Complement C2 (LOC106602980), Salmo salar [A0A1S3RH23]

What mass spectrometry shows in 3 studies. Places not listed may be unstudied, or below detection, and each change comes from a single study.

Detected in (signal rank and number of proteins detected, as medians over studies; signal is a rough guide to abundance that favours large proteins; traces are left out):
blood serum: no. 32 of 440 (1 study)
blood plasma: no. 53 of 370 (1 study)
pituitary gland: no. 2800 of 9400 (1 study)
medulla oblongata: no. 5100 of 9100 (1 study)
telencephalon: no. 5400 of 9700 (1 study)
optic tectum: no. 5700 of 9400 (1 study)
cerebellum: no. 6400 of 9300 (1 study)